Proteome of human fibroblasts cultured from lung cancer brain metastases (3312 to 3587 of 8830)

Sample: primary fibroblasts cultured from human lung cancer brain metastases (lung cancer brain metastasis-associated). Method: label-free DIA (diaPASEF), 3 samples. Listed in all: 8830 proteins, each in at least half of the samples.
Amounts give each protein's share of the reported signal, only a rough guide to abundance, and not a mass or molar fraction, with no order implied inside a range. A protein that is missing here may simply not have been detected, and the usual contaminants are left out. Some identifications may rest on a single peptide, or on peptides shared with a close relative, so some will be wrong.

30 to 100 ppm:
- ACYP1, Acylphosphatase-1 [P07311]
- AFG2A, ATPase family gene 2 protein homolog A [Q8NB90]
- AKT1, RAC-alpha serine/threonine-protein kinase [P31749]
- ALDH1A2, Retinal dehydrogenase 2 [O94788]
- ANAPC1, Anaphase-promoting complex subunit 1 [Q9H1A4]
- ANKH, Mineralization regulator ANKH [Q9HCJ1]
- ANKIB1, Ankyrin repeat and IBR domain-containing protein 1 [Q9P2G1]
- ANKRD44, Serine/threonine-protein phosphatase 6 regulatory ankyrin repeat subunit B [Q8N8A2]
- ANTXR2, Anthrax toxin receptor 2 [P58335]
- AP5Z1, AP-5 complex subunit zeta-1 [O43299]
- ARAF, Serine/threonine-protein kinase A-Raf [P10398]
- ARHGAP31, Rho GTPase-activating protein 31 [Q2M1Z3]
- ARHGAP35, Rho GTPase-activating protein 35 [Q9NRY4]
- ARHGEF12, Rho guanine nucleotide exchange factor 12 [Q9NZN5]
- ASCC2, Activating signal cointegrator 1 complex subunit 2 [Q9H1I8]
- ATG4B, Cysteine protease ATG4B [Q9Y4P1]
- ATG5, Autophagy protein 5 [Q9H1Y0]
- ATP5PF, ATP synthase peripheral stalk subunit F6, mitochondrial [P18859]
- BORCS8, BLOC-1-related complex subunit 8 [Q96FH0]
- BPHL, Serine hydrolase BPHL [Q86WA6]
- C4B, Complement C4-B [P0C0L5]
- CCAR1, Cell division cycle and apoptosis regulator protein 1 [Q8IX12]
- CCDC168, Leucine-rich repeat transmembrane protein CCDC168 [Q8NDH2]
- CCNYL1, Cyclin-Y-like protein 1 [Q8N7R7]
- CDC73, Parafibromin [Q6P1J9]
- CDH2, Cadherin-2 [P19022]
- CDK16, Cyclin-dependent kinase 16 [Q00536]
- CDK2AP1, Cyclin-dependent kinase 2-associated protein 1 [O14519]
- CDKN2AIP, CDKN2A-interacting protein [Q9NXV6]
- CHMP2B, Charged multivesicular body protein 2b [Q9UQN3]
- CHMP7, Charged multivesicular body protein 7 [Q8WUX9]
- CHUK, Inhibitor of nuclear factor kappa-B kinase subunit alpha [O15111]
- CLCN3, H(+)/Cl(-) exchange transporter 3 [P51790]
- CLCN5, H(+)/Cl(-) exchange transporter 5 [P51795]
- CLNS1A, Methylosome subunit pICln [P54105]
- CLPTM1L, Lipid scramblase CLPTM1L [Q96KA5]
- COL14A1, Collagen alpha-1(XIV) chain [Q05707]
- COL16A1, Collagen alpha-1(XVI) chain [Q07092]
- COL4A1, Collagen alpha-1(IV) chain [P02462]
- COL5A2, Collagen alpha-2(V) chain [P05997]
- COPS7A, COP9 signalosome complex subunit 7a [Q9UBW8]
- COX20, Cytochrome c oxidase assembly protein COX20, mitochondrial [Q5RI15]
- CPSF7, Cleavage and polyadenylation specificity factor subunit 7 [Q8N684]
- CSNK2A2, Casein kinase II subunit alpha' [P19784]
- CSTF2, Cleavage stimulation factor subunit 2 [P33240]
- CTBP2, C-terminal-binding protein 2 [P56545]
- CUL4A, Cullin-4A [Q13619]
- CUX1, Homeobox protein cut-like 1 [P39880]
- DCUN1D3, DCN1-like protein 3 [Q8IWE4]
- DDX24, ATP-dependent RNA helicase DDX24 [Q9GZR7]
- DEF8, Differentially expressed in FDCP 8 homolog [Q6ZN54]
- DFFA, DNA fragmentation factor subunit alpha [O00273]
- DIPK2A, Divergent protein kinase domain 2A [Q8NDZ4]
- DNAJC16, DnaJ homolog subfamily C member 16 [Q9Y2G8]
- DNM3, Dynamin-3 [Q9UQ16]
- DPCD, Protein DPCD [Q9BVM2]
- EBP, 3-beta-hydroxysteroid-Delta(8),Delta(7)-isomerase [Q15125]
- EFR3A, Protein EFR3 homolog A [Q14156]
- EI24, Etoposide-induced protein 2.4 homolog [O14681]
- EIF2AK4, eIF-2-alpha kinase GCN2 [Q9P2K8]
- ENPP1, Ectonucleotide pyrophosphatase/phosphodiesterase family member 1 [P22413]
- EOGT, EGF domain-specific O-linked N-acetylglucosamine transferase [Q5NDL2]
- EPHB3, Ephrin type-B receptor 3 [P54753]
- ERGIC3, Endoplasmic reticulum-Golgi intermediate compartment protein 3 [Q9Y282]
- EXD2, Exonuclease 3'-5' domain-containing protein 2 [Q9NVH0]
- EYS, Protein eyes shut homolog [Q5T1H1]
- FADS3, Fatty acid desaturase 3 [Q9Y5Q0]
- FAM114A2, Protein FAM114A2 [Q9NRY5]
- FAM136A, Protein FAM136A [Q96C01]
- FAM8A1, Protein FAM8A1 [Q9UBU6]
- FHIP2A, FHF complex subunit HOOK interacting protein 2A [Q5W0V3]
- FKBP14, Peptidyl-prolyl cis-trans isomerase FKBP14 [Q9NWM8]
- FYTTD1, UAP56-interacting factor [Q96QD9]
- GABARAPL1, Gamma-aminobutyric acid receptor-associated protein-like 1 [Q9H0R8]
- GADD45GIP1, Large ribosomal subunit protein mL64 [Q8TAE8]
- GALE, UDP-glucose 4-epimerase [Q14376]
- GCKR, Glucokinase regulatory protein [Q14397]
- GIT2, ARF GTPase-activating protein GIT2 [Q14161]
- GNL3, Guanine nucleotide-binding protein-like 3 [Q9BVP2]
- GOSR1, Golgi SNAP receptor complex member 1 [O95249]
- GPRC5C, G-protein coupled receptor family C group 5 member C [Q9NQ84]
- GTPBP4, GTP-binding protein 4 [Q9BZE4]
- HABP4, Intracellular hyaluronan-binding protein 4 [Q5JVS0]
- HDDC3, Guanosine-3',5'-bis(diphosphate) 3'-pyrophosphohydrolase MESH1 [Q8N4P3]
- HECTD3, E3 ubiquitin-protein ligase HECTD3 [Q5T447]
- HEG1, Protein HEG homolog 1 [Q9ULI3]
- HIKESHI, Protein Hikeshi [Q53FT3]
- HMGCS1, Hydroxymethylglutaryl-CoA synthase, cytoplasmic [Q01581]
- HTRA2, Serine protease HTRA2, mitochondrial [O43464]
- IFITM2, Interferon-induced transmembrane protein 2 [Q01629]
- IGBP1, Immunoglobulin-binding protein 1 [P78318]
- IGFBP3, Insulin-like growth factor-binding protein 3 [P17936]
- INPP5K, Inositol polyphosphate 5-phosphatase K [Q9BT40]
- INPPL1, Phosphatidylinositol 3,4,5-trisphosphate 5-phosphatase 2 [O15357]
- ISCU, Iron-sulfur cluster assembly enzyme ISCU [Q9H1K1]
- ISOC1, Isochorismatase domain-containing protein 1 [Q96CN7]
- ITSN2, Intersectin-2 [Q9NZM3]
- JAGN1, Protein jagunal homolog 1 [Q8N5M9]
- KCT2, Keratinocyte-associated transmembrane protein 2 [Q8NC54]
- KDELR3, ER lumen protein-retaining receptor 3 [O43731]
- KIF2A, Kinesin-like protein KIF2A [O00139]
- LAPTM4B, Lysosomal-associated transmembrane protein 4B [Q86VI4]
- LARP6, La-related protein 6 [Q9BRS8]
- LARP7, La-related protein 7 [Q4G0J3]
- LARS2, Leucine--tRNA ligase, mitochondrial [Q15031]
- LIN7C, Protein lin-7 homolog C [Q9NUP9]
- LMAN2L, VIP36-like protein [Q9H0V9]
- LSM6, U6 snRNA-associated Sm-like protein LSm6 [P62312]
- LTN1, E3 ubiquitin-protein ligase listerin [O94822]
- MACROD1, ADP-ribose glycohydrolase MACROD1 [Q9BQ69]
- MAD1L1, Mitotic spindle assembly checkpoint protein MAD1 [Q9Y6D9]
- MAGED1, Melanoma-associated antigen D1 [Q9Y5V3]
- MAIP1, m-AAA protease-interacting protein 1, mitochondrial [Q8WWC4]
- MALT1, Mucosa-associated lymphoid tissue lymphoma translocation protein 1 [Q9UDY8]
- MAN1A1, Mannosyl-oligosaccharide 1,2-alpha-mannosidase IA [P33908]
- MAN1B1, Endoplasmic reticulum mannosyl-oligosaccharide 1,2-alpha-mannosidase [Q9UKM7]
- MAP4K5, Mitogen-activated protein kinase kinase kinase kinase 5 [Q9Y4K4]
- MAPRE2, Microtubule-associated protein RP/EB family member 2 [Q15555]
- MBLAC2, Acyl-coenzyme A thioesterase MBLAC2 [Q68D91]
- MCM3, DNA replication licensing factor MCM3 [P25205]
- METTL13, eEF1A lysine and N-terminal methyltransferase [Q8N6R0]
- MFN1, Mitofusin-1 [Q8IWA4]
- MICAL3, [F-actin]-monooxygenase MICAL3 [Q7RTP6]
- MINDY3, Ubiquitin carboxyl-terminal hydrolase MINDY-3 [Q9H8M7]
- MIOS, GATOR2 complex protein MIOS [Q9NXC5]
- MOB2, MOB kinase activator 2 [Q70IA6]
- MPHOSPH8, M-phase phosphoprotein 8 [Q99549]
- MRPL19, Large ribosomal subunit protein bL19m [P49406]
- MRPL21, Large ribosomal subunit protein bL21m [Q7Z2W9]
- MRPL23, Large ribosomal subunit protein uL23m [Q16540]
- MRPL24, Large ribosomal subunit protein uL24m [Q96A35]
- MRPL38, Large ribosomal subunit protein mL38 [Q96DV4]
- MRPL58, Large ribosomal subunit protein mL62 [Q14197]
- MRPS31, Small ribosomal subunit protein mS31 [Q92665]
- MSMO1, Methylsterol monooxygenase 1 [Q15800]
- MSRA, Mitochondrial peptide methionine sulfoxide reductase [Q9UJ68]
- MTHFD2, Bifunctional methylenetetrahydrofolate dehydrogenase/cyclohydrolase, mitochondrial [P13995]
- MTM1, Myotubularin [Q13496]
- MTMR10, Myotubularin-related protein 10 [Q9NXD2]
- MTMR14, Phosphatidylinositol-3,5-bisphosphate 3-phosphatase MTMR14 [Q8NCE2]
- MVK, Mevalonate kinase [Q03426]
- MYCBP2, E3 ubiquitin-protein ligase MYCBP2 [O75592]
- NARS2, Asparaginyl-tRNA synthetase [Q96I59]
- NCAPG, Condensin complex subunit 3 [Q9BPX3]
- NCBP1, Nuclear cap-binding protein subunit 1 [Q09161]
- NDUFA2, NADH dehydrogenase [ubiquinone] 1 alpha subcomplex subunit 2 [O43678]
- NDUFB3, NADH dehydrogenase [ubiquinone] 1 beta subcomplex subunit 3 [O43676]
- NDUFB7, NADH dehydrogenase [ubiquinone] 1 beta subcomplex subunit 7 [P17568]
- NGDN, Neuroguidin [Q8NEJ9]
- NIFK, MKI67 FHA domain-interacting nucleolar phosphoprotein [Q9BYG3]
- NME3, Nucleoside diphosphate kinase 3 [Q13232]
- NOSIP, Nitric oxide synthase-interacting protein [Q9Y314]
- NR2F1, COUP transcription factor 1 [P10589]
- NT5DC3, 5'-nucleotidase domain-containing protein 3 [Q86UY8]
- NUP85, Nuclear pore complex protein Nup85 [Q9BW27]
- OSBPL11, Oxysterol-binding protein-related protein 11 [Q9BXB4]
- OTUD4, OTU domain-containing protein 4 [Q01804]
- PBLD, Phenazine biosynthesis-like domain-containing protein [P30039]
- PCDHGB2, Protocadherin gamma-B2 [Q9Y5G2]
- PDGFRA, Platelet-derived growth factor receptor alpha [P16234]
- PES1, Pescadillo homolog [O00541]
- PGGT1B, Geranylgeranyl transferase type-1 subunit beta [P53609]
- PHLDB1, Pleckstrin homology-like domain family B member 1 [Q86UU1]
- PIGO, GPI ethanolamine phosphate transferase 3, catalytic subunit [Q8TEQ8]
- PIWIL2, Piwi-like protein 2 [Q8TC59]
- PKP4, Plakophilin-4 [Q99569]
- PNKD, Probable thioesterase PNKD [Q8N490]
- PPID, Peptidyl-prolyl cis-trans isomerase D [Q08752]
- PPM1B, Protein phosphatase 1B [O75688]
- PPM1F, Protein phosphatase 1F [P49593]
- PPP1R12B, Protein phosphatase 1 regulatory subunit 12B [O60237]
- PPP1R14A, Protein phosphatase 1 regulatory subunit 14A [Q96A00]
- PPP3R1, Calcineurin subunit B type 1 [P63098]
- PPP4R1, Serine/threonine-protein phosphatase 4 regulatory subunit 1 [Q8TF05]
- PPP6R1, Serine/threonine-protein phosphatase 6 regulatory subunit 1 [Q9UPN7]
- PSPH, Phosphoserine phosphatase [P78330]
- PTBP3, Polypyrimidine tract-binding protein 3 [O95758]
- PUDP, Pseudouridine-5'-phosphatase [Q08623]
- PUS1, Pseudouridylate synthase 1 homolog [Q9Y606]
- PXDN, Peroxidasin homolog [Q92626]
- RAB12, Ras-related protein Rab-12 [Q6IQ22]
- RABEP2, Rab GTPase-binding effector protein 2 [Q9H5N1]
- RABL6, Rab-like protein 6 [Q3YEC7]
- RALGAPA1, Ral GTPase-activating protein subunit alpha-1 [Q6GYQ0]
- RANBP6, Ran-binding protein 6 [O60518]
- RAVER1, Ribonucleoprotein PTB-binding 1 [Q8IY67]
- RBCK1, RanBP-type and C3HC4-type zinc finger-containing protein 1 [Q9BYM8]
- RBMS2, RNA-binding motif, single-stranded-interacting protein 2 [Q15434]
- REPS1, RalBP1-associated Eps domain-containing protein 1 [Q96D71]
- RNF213, E3 ubiquitin-protein ligase RNF213 [Q63HN8]
- RNMT, mRNA cap guanine-N(7) methyltransferase [O43148]
- RPF2, Ribosome production factor 2 homolog [Q9H7B2]
- RRAGC, Ras-related GTP-binding protein C [Q9HB90]
- RUFY3, Protein RUFY3 [Q7L099]
- SART1, U4/U6.U5 tri-snRNP-associated protein 1 [O43290]
- SBF1, Myotubularin-related protein 5 [O95248]
- SCFD2, Sec1 family domain-containing protein 2 [Q8WU76]
- SDHC, Succinate dehydrogenase cytochrome b560 subunit, mitochondrial [Q99643]
- SEH1L, Nucleoporin SEH1 [Q96EE3]
- SEMA5A, Semaphorin-5A [Q13591]
- SF3B5, Splicing factor 3B subunit 5 [Q9BWJ5]
- SHISA4, Protein shisa-4 [Q96DD7]
- SLC12A6, Solute carrier family 12 member 6 [Q9UHW9]
- SLC16A1, Monocarboxylate transporter 1 [P53985]
- SLC16A7, Monocarboxylate transporter 2 [O60669]
- SLC35F6, Solute carrier family 35 member F6 [Q8N357]
- SLFN5, Schlafen family member 5 [Q08AF3]
- SLMAP, Sarcolemmal membrane-associated protein [Q14BN4]
- SMPDL3A, Cyclic GMP-AMP phosphodiesterase SMPDL3A [Q92484]
- SMYD3, Histone-lysine N-methyltransferase SMYD3 [Q9H7B4]
- SPG11, Spatacsin [Q96JI7]
- SPG7, Mitochondrial inner membrane m-AAA protease component paraplegin [Q9UQ90]
- SPRYD7, SPRY domain-containing protein 7 [Q5W111]
- SQLE, Squalene monooxygenase [Q14534]
- SRGAP2, SLIT-ROBO Rho GTPase-activating protein 2 [O75044]
- STK38, Serine/threonine-protein kinase 38 [Q15208]
- STK38L, Serine/threonine-protein kinase 38-like [Q9Y2H1]
- SUMO1, Small ubiquitin-related modifier 1 [P63165]
- SUPT5H, Transcription elongation factor SPT5 [O00267]
- SYMPK, Symplekin [Q92797]
- SYTL2, Synaptotagmin-like protein 2 [Q9HCH5]
- TAB1, TGF-beta-activated kinase 1 and MAP3K7-binding protein 1 [Q15750]
- TANGO2, Transport and Golgi organization protein 2 homolog [Q6ICL3]
- TAOK3, Serine/threonine-protein kinase TAO3 [Q9H2K8]
- TAX1BP1, Tax1-binding protein 1 [Q86VP1]
- TBC1D23, TBC1 domain family member 23 [Q9NUY8]
- TCOF1, Treacle protein [Q13428]
- TCP11L1, T-complex protein 11-like protein 1 [Q9NUJ3]
- TET2, Methylcytosine dioxygenase TET2 [Q6N021]
- THOC3, THO complex subunit 3 [Q96J01]
- THOC6, THO complex subunit 6 [Q86W42]
- TIMP1, Metalloproteinase inhibitor 1 [P01033]
- TJAP1, Tight junction-associated protein 1 [Q5JTD0]
- TMEM175, Endosomal/lysosomal proton channel TMEM175 [Q9BSA9]
- TMEM184C, Transmembrane protein 184C [Q9NVA4]
- TNPO2, Transportin-2 [O14787]
- TNS2, Tensin-2 [Q63HR2]
- TNXB, Tenascin-X [P22105]
- TOMM7, Mitochondrial import receptor subunit TOM7 homolog [Q9P0U1]
- TOR1AIP2, Torsin-1A-interacting protein 2 [Q8NFQ8]
- TP53I11, Tumor protein p53-inducible protein 11 [O14683]
- TP53RK, EKC/KEOPS complex subunit TP53RK [Q96S44]
- TRAF2, TNF receptor-associated factor 2 [Q12933]
- TRAPPC13, Trafficking protein particle complex subunit 13 [A5PLN9]
- TRAPPC2L, Trafficking protein particle complex subunit 2-like protein [Q9UL33]
- TRAPPC6B, Trafficking protein particle complex subunit 6B [Q86SZ2]
- TRAPPC8, Trafficking protein particle complex subunit 8 [Q9Y2L5]
- TRIM32, E3 ubiquitin-protein ligase TRIM32 [Q13049]
- TRIP4, Activating signal cointegrator 1 [Q15650]
- TRMT10C, tRNA methyltransferase 10 homolog C [Q7L0Y3]
- TXN2, Thioredoxin, mitochondrial [Q99757]
- U2SURP, U2 snRNP-associated SURP motif-containing protein [O15042]
- UBE2O, (E3-independent) E2 ubiquitin-conjugating enzyme [Q9C0C9]
- UBE2Q1, Ubiquitin-conjugating enzyme E2 Q1 [Q7Z7E8]
- UBXN7, UBX domain-containing protein 7 [O94888]
- UGGT2, UDP-glucose:glycoprotein glucosyltransferase 2 [Q9NYU1]
- UPF2, Regulator of nonsense transcripts 2 [Q9HAU5]
- UQCRH, Cytochrome b-c1 complex subunit 6, mitochondrial [P07919]
- URI1, Unconventional prefoldin RPB5 interactor 1 [O94763]
- USP24, Ubiquitin carboxyl-terminal hydrolase 24 [Q9UPU5]
- USP4, Ubiquitin carboxyl-terminal hydrolase 4 [Q13107]
- UST, Uronyl 2-sulfotransferase [Q9Y2C2]
- VPS37B, Vacuolar protein sorting-associated protein 37B [Q9H9H4]
- VPS37C, Vacuolar protein sorting-associated protein 37C [A5D8V6]
- VPS50, Syndetin [Q96JG6]
- VPS8, Vacuolar protein sorting-associated protein 8 homolog [Q8N3P4]
- WDR13, WD repeat-containing protein 13 [Q9H1Z4]
- WDR18, WD repeat-containing protein 18 [Q9BV38]
- WDR7, WD repeat-containing protein 7 [Q9Y4E6]
- WLS, Protein wntless homolog [Q5T9L3]
- YIF1A, Protein YIF1A [O95070]
- YIF1B, Protein YIF1B [Q5BJH7]
- YTHDF2, YTH domain-containing family protein 2 [Q9Y5A9]
- ZC3H6, Zinc finger CCCH domain-containing protein 6 [P61129]
- ZC3HAV1L, Zinc finger CCCH-type antiviral protein 1-like [Q96H79]
- ZNF638, Zinc finger protein 638 [Q14966]